# Caenorhabditis elegans mec-7 (Tubulin beta-1 chain)

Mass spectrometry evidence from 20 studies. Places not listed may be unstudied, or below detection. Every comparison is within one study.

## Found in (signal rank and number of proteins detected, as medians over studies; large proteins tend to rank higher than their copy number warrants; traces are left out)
L4 larva: #140 of 6000 (1 study)
dauer larva: #350 of 3100 (1 study)
larva: #580 of 3300 (1 study)
intestine: #910 of 2100 (1 study)
adult worm: #1000 of 1900 (1 study)
whole body: #2100 of 5100 (6 studies, 950 to 2500)
gonad: #1600 of 2500 (1 study)
young adult: #2500 of 5200 (2 studies, 2200 to 2800)
whole animal: #2600 of 5200 (2 studies, 2100 to 3200)
whole organism: #2600 of 4500 (5 studies, 1400 to 3100)

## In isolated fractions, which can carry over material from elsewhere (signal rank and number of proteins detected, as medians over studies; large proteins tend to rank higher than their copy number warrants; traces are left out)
L4 larva, mitochondria: #100 of 5900 (1 study)
whole-animal lysate, insoluble fraction: #320 of 2700 (1 study)
whole-animal lysate, soluble fraction: #750 of 4000 (1 study)

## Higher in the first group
day 6 vs day 0, wild type — insoluble protein aggregates from Caenorhabditis elegans — 1.7-fold (n=3)
daf-2(e1370) vs wild type, both at day 15 of adulthood — whole adult C. elegans worms — 1.7-fold (n=4)
200 µg/mL silica nanoparticles vs water mock control — whole 4-day-old adult Caenorhabditis elegans EG1285 unc-47p::GFP GABAergic reporter worms — 1.9-fold (n=6)

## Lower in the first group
L3 larvae (exiting dauer) vs dauer larvae — whole daf-2(e1370) mutant Caenorhabditis elegans larvae — 2.3-fold (n=3)
added Sip1 vs no added chaperone — soluble fraction of lysate from non-synchronized hsp-17 deletion Caenorhabditis elegans heated at 37 °C — 1.9-fold (n=4)

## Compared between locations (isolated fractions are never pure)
gonad vs intestine, single-worm tissue — Caenorhabditis elegans — 4.4-fold lower (n=6)